Tb927.11.6460 – hypothetical protein, conserved, Trypanosoma brucei

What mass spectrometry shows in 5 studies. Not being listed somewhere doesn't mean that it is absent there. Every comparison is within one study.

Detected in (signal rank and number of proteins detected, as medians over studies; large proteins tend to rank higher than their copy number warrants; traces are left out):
bloodstream form — no. 270 of 3900 (1 study)
cultured cells — no. 550 of 3700 (4 studies, 230 to 1000)

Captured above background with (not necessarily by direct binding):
CARP3-BirA* proximity labelling vs control, in streptavidin pull-downs from Trypanosoma brucei bloodstream forms: 2.2× (n=3)